Title: NLRP13 (NACHT, LRR and PYD domains-containing protein 13) in Homo sapiens

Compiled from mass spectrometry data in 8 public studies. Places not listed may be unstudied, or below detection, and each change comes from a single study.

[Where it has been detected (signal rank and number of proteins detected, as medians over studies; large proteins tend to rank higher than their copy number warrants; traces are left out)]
- 2-cell embryo  no. 19 of 6100 (1 study)
- germinal vesicle oocytes  no. 26 of 6000 (1 study)
- oocytes  no. 15 of 1900 (1 study)
- blastocyst  no. 63 of 5800 (1 study)
- iPSC-derived macrophages  no. 1500 of 9100 (1 study)
- embryo  no. 800 of 1200 (1 study)
- MCF10A cells  no. 3400 of 8300 (2 studies, 2300 to 4500)

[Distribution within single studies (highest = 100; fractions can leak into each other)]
- Jurkat cells 100, SK-N-AS cells 76, HEK293T cells 27, CAL-33 cells 10

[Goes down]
- temozolomide for 6 days vs untreated — human U251 glioblastoma cells under continuous temozolomide treatment — 13× (n=5)